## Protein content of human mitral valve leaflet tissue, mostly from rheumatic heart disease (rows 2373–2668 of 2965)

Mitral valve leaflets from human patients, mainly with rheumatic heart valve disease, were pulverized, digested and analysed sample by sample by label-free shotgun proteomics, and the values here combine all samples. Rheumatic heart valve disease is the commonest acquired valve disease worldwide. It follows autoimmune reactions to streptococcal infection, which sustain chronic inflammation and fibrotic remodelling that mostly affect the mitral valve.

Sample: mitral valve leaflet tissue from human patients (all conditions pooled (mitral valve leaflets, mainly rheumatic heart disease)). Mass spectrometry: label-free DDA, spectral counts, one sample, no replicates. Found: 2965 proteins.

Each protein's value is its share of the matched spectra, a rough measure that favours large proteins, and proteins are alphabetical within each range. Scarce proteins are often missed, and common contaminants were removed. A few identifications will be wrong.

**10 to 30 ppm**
A0A2R8Y600 (COMM domain-containing protein); ABCA6 [Q8N139]; ABHD14A-ACY1 [A0A1B0GW23]; ACE2 [A0A7I2V3X6]; ACTL6A [O96019]; ADPRH [P54922]; ALG2 [Q9H553]; AP1M1 [K7EJL1]; ARF5 [P84085].
ARHGEF7 [E9PDQ5]; ARL2 [P36404]; ARL2BP [H3BM52]; B4DLN1 (cDNA FLJ60124, highly similar to Mitochondrial dicarboxylate carrier); BAG5 [Q9UL15]; BCKDHB [P21953]; BCLAF1 [E9PK91]; BCS1L [Q9Y276]; BPHL [B4DML3].
BZW2 [Q9Y6E2]; CARHSP1 [Q9Y2V2]; CARMIL1 [Q5VZK9]; CAVIN4 [Q5BKX8]; CCDC124 [Q96CT7]; CCDC6 [Q16204]; CDC5L [Q99459]; CDH11 [P55287]; CDH19 [Q9H159].
CDH5 [P33151]; CHMP2B [A0A087WW88]; CIAPIN1 [H3BV90]; CLPTM1 [K7EQQ1]; COASY [Q13057]; COL5A2 [A0A087WYX9]; COLEC11 [Q9BWP8]; COQ3 [Q9NZJ6]; CORO7 [P57737].
CSNK2A2 [H3BNI9]; CUL1 [A0A590UJ50]; DDX23 [Q9BUQ8]; DDX42 [A0A0A0MSJ0]; DDX6 [P26196]; DEGS1 [O15121]; DENND10 [Q8TCE6]; DEPTOR [Q8TB45]; DFFA [O00273].
DGKA [G3V4E1]; DHRS7B [A0A0C4DGQ8]; DNAJC11 [Q5TH61]; DNAJC3 [Q13217]; DRG1 [Q9Y295]; DSC2 [Q02487]; DSP [P15924]; DYNC1I1 [A0A0A0MTG2]; E9PAM4 (Phosphatidylinositol 4-kinase type 2).
ECRG4 [C9JRR0]; EEF1E1 [O43324]; EFR3A [Q14156]; EML2 [O95834]; EPM2AIP1 [Q7L775]; EPN2 [E9PBC1]; ERAP2 [Q6P179]; ETHE1 [M0QXB5]; EVL [Q9UI08].
EXOC1 [Q9NV70]; F11R [Q9Y624]; FAHD2A [Q96GK7]; FAM177A1 [G3V583]; FCGBP [Q9Y6R7]; FCGR3A [H0Y755]; FKBP8 [Q14318]; FMNL1 [O95466]; FNBP1 [H0Y7W6].
FTCD [O95954]; FUBP3 [Q96I24]; GALNT2 [Q10471]; GCHFR [P30047]; GCLC [E1CEI4]; GFM1 [C9IZ01]; GLUL [A0A2R8YDT1]; GLYR1 [K7EMM8]; GMFG [O60234].
GOLGA2 [A0A6Q8KRG2]; GPHN [Q9NQX3]; GPT [P24298]; GSTA1 [P08263]; GTF2A1 [J3KNC0]; GUK1 [B1ANH2]; HBZ [P02008]; HDHD5 [Q9BXW7]; HLA-DPB1 [P04440].
HMGCS2 [P54868]; HSPB3 [Q12988]; HYCC1 [Q9BYI3]; IFIT3 [O14879]; IGFBP3 [B3KWK7]; IGHV1OR15-1 [A0A075B7D0]; IMPACT [A0A3B3ITH3]; ITGA2 [P17301]; ITGAM [P11215].
KPNA4 [O00629]; KRT8 [P05787]; KYAT3 [Q6YP21]; L2HGDH [Q9H9P8]; LIPA [A0A0A0MT32]; LPL [P06858]; LRRC25 [Q8N386]; LRRFIP2 [Q9Y608]; MAGOH [P61326].
MAIP1 [Q8WWC4]; MAP3K20 [Q9NYL2]; MATN4 [O95460]; ME3 [Q16798]; MFN2 [O95140]; MIA3 [Q5JRA6]; MICOS13 [A0A140TA86]; MRI1 [Q9BV20]; MRPL38 [Q96DV4].
MRPL46 [Q9H2W6]; MRPS27 [G5EA06]; MRPS31 [Q92665]; MT-ND5 [P03915]; MTX1 [Q13505]; MYOZ1 [Q9NP98]; MZB1 [Q8WU39]; NAA50 [C9J5D1]; NBEA [Q5T321].
NCS1 [P62166]; NDRG4 [Q9ULP0]; NDUFAB1 [O14561]; NDUFAF3 [Q9BU61]; NDUFB11 [Q9NX14]; NDUFV3 [P56181]; NFIX [K7EJB0]; NFS1 [Q9Y697]; NSUN2 [Q08J23].
NUBP2 [Q9Y5Y2]; NUMBL [M0R0Q4]; NUP205 [Q92621]; OAS3 [A0A7P0T7V2]; OBSCN [A6NGQ3]; OCIAD1 [Q9NX40]; OPA3 [Q9H6K4]; PAPLN [O95428]; PAPSS1 [O43252].
PAPSS2 [O95340]; PCBD2 [Q9H0N5]; PDE5A [O76074]; PDK1 [Q15118]; PDK4 [Q16654]; PDPR [Q8NCN5]; PFDN4 [E9PQY2]; PGP [A6NDG6]; PITHD1 [Q9GZP4].
PLBD1 [Q6P4A8]; PLOD2 [E7ETU9]; PLOD3 [O60568]; PMM2 [A0A804HKA7]; PNKD [Q8N490]; PNN [Q9H307]; PPIL3 [Q9H2H8]; PPM1F [P49593]; PPP1R13L [Q8WUF5].
PPP1R2 [E7EMN6]; PRMT5 [O14744]; PSAT1 [Q9Y617]; PSMB8 [A0A140T998]; PSMD14 [O00487]; PTCD3 [Q96EY7]; PTPN23 [Q9H3S7]; PTPN6 [P29350]; PTPRA [P18433].
QARS1 [P47897]; QKI [Q96PU8]; RAB32 [Q13637]; RAB4A [P20338]; RANBP2 [P49792]; RAPH1 [C9K0J5]; RHEB [C9J931]; RHOT1 [H7BXZ6]; RNPS1 [H3BMM9].
RPL36AL [Q969Q0]; RPS6KA3 [B1AXG1]; RRAGC [Q9HB90]; S100A12 [P80511]; SACM1L [A0A5F9ZHN7]; SAR1B [Q9Y6B6]; SART3 [Q15020]; SCAMP2 [O15127]; SCRN3 [F8W0M9].
SEC11C [Q9BY50]; SF1 [Q15637]; SF3B6 [Q9Y3B4]; SGCG [Q13326]; SGTA [A0A7I2V2U2]; SH3KBP1 [Q96B97]; SKIC3 [Q6PGP7]; SLC16A1 [P53985]; SLC2A4 [P14672].
SLC9A9 [Q8IVB4]; SLIRP [G3V2S9]; SRPRA [P08240]; STAG2 [Q8N3U4]; STING1 [Q86WV6]; SUN1 [E9PHI4]; SUOX [P51687]; SUPT16H [Q9Y5B9]; SUPV3L1 [Q8IYB8].
SYNE1 [Q8NF91]; TANGO2 [A0A0A0MSI5]; TBC1D9B [Q66K14]; TBL2 [Q9Y4P3]; TBRG4 [Q969Z0]; TIMMDC1 [Q9NPL8]; TMED5 [Q9Y3A6]; TMEM119 [Q4V9L6]; TMEM214 [H7C085].
TMLHE [Q9NVH6]; TOMM40 [O96008]; TOR1AIP2 [Q8NFQ8]; TPPP [O94811]; TRADD [Q15628]; TRMT112 [Q9UI30]; TSFM [P43897]; TTLL12 [Q14166]; TUBB1 [Q9H4B7].
TUBGCP2 [Q9BSJ2]; TWF1 [Q12792]; TXLNB [Q8N3L3]; UBA5 [E7EWE1]; UBE2L6 [O14933]; UBE2Z [Q9H832]; UBR4 [Q5T4S7]; VNN1 [O95497]; VPS16 [Q9H269].
VWA8 [A3KMH1]; WASH4P [A8MWX3]; WASHC2A [E7ESD2]; WBP2 [Q969T9]; XPOT [O43592]; ZC3HAV1 [Q7Z2W4].

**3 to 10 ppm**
ACAP2 [A0A087X1H5]; ACOT7 [K7EKP8]; ADPGK [Q9BRR6]; AGXT [P21549]; ALDH1A3 [P47895]; ARHGEF12 [E9PMR6]; BCKDK [O14874]; BPNT2 [Q9NX62]; CD209 [Q9NNX6]; CLIP1 [P30622]; CLIP2 [Q9UDT6]; CRELD2 [Q6UXH1]; CTPS1 [B4E1E0]; DAPK3 [O43293]; DDR2 [Q16832]; DDX46 [A0A0C4DG89]; ECSIT [Q9BQ95]; EXOC3 [O60645]; FAM221A [A4D161]; GP5 [P40197]; HHATL [Q9HCP6]; HINT3 [Q9NQE9]; HLA-H [P01893]; LMAN2L [Q9H0V9]; MAN2C1 [Q9NTJ4]; MAPKAPK2 [P49137]; MECR [Q9BV79]; MGAT1 [P26572]; MRPL1 [Q9BYD6]; MRPS22 [P82650].
MTARC2 [Q969Z3]; MYO6 [A0A0A0MRM8]; NCALD [P61601]; NDUFAF2 [A0A7I2YQX2]; NHERF2 [Q15599]; NIPSNAP3B [Q9BS92]; NOP56 [A0A494C128]; NUP133 [Q8WUM0]; OXSM [Q9NWU1]; PDK2 [Q15119]; PDP1 [Q9P0J1]; PHYHD1 [Q5SRE7]; PNPT1 [Q8TCS8]; POLR2C [P19387]; RAE1 [P78406]; RAP1GDS1 [P52306]; RPL36 [Q9Y3U8]; SARS2 [M0QWZ7]; SIRT2 [A0A087WYM3]; SLC25A13 [Q9UJS0]; SMARCC2 [Q8TAQ2]; SP100 [P23497]; SRGN [P10124]; TCOF1 [A0A6I8PRA0]; TMEM245 [Q9H330]; WDR77 [Q9BQA1].